== Vmn1r210 – Vomeronasal type-1 receptor, Mus musculus ==

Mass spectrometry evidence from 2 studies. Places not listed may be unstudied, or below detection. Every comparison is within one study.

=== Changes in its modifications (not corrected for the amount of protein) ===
S151 phosphorylation (Q8R274): mouse 3T3-L1 adipocytes differentiated in culture | insulin (100 nM, 10 min) vs no insulin, in control cells | 2.5x lower (n=6)
S151 phosphorylation (Q8R274): mouse 3T3-L1 adipocytes differentiated in culture | insulin (100 nM, 10 min) vs no insulin, in MPQ-treated cells | 2.3x lower (n=4)
S153 phosphorylation (Q8R274): 3T3-L1 adipocytes differentiated in culture from fibroblasts | insulin stimulation vs no insulin, both untreated | 2.4x higher (n=4)
S153 phosphorylation (Q8R274): mouse 3T3-L1 adipocytes differentiated in culture | insulin (100 nM, 10 min) vs no insulin, in control cells | 5.4x higher (n=6)
S153 phosphorylation (Q8R274): mouse 3T3-L1 adipocytes differentiated in culture | insulin (100 nM, 10 min) vs no insulin, in dexamethasone-treated cells | 2.7x higher (n=4)
S153 phosphorylation (Q8R274): mouse 3T3-L1 adipocytes differentiated in culture | insulin (100 nM, 10 min) vs no insulin, in TNF-treated cells | 5.2x higher (n=4)
S153 phosphorylation (Q8R274): mouse 3T3-L1 adipocytes differentiated in culture | insulin (100 nM, 10 min) vs no insulin, in MPQ-treated cells | 6x higher (n=4); this study has 6 more such comparisons